## Cyp2b13 Cytochrome P450, Mus musculus

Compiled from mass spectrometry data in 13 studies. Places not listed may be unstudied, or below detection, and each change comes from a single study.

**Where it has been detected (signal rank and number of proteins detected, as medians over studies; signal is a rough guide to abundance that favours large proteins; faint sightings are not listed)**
lacrimal gland [#400 of 1500 (1 study)]
alveolar type 2 cells [#1500 of 3700 (1 study)]
small intestine epithelium [#2500 of 4900 (1 study)]
liver [#3000 of 5200 (8 studies, middle half 1900 to 3500)]

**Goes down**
livers of adult female mice after 24 h fasting | hepatocyte Tsc1 knockout with RagA GTP vs wild type | 2.2x (n=4)

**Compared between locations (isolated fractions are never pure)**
Mus musculus nuclear extract | kidney vs liver, ZT4 | quantified only in Liver ZT4 (n=3)
Mus musculus nuclear extract | kidney vs liver, ZT7 | quantified only in Liver ZT7 (n=3)
Mus musculus nuclear extract | kidney vs liver, ZT10 | quantified only in Liver ZT10 (n=3)
Mus musculus nuclear extract | lung vs liver, ZT10 | quantified only in Liver ZT10 (n=3)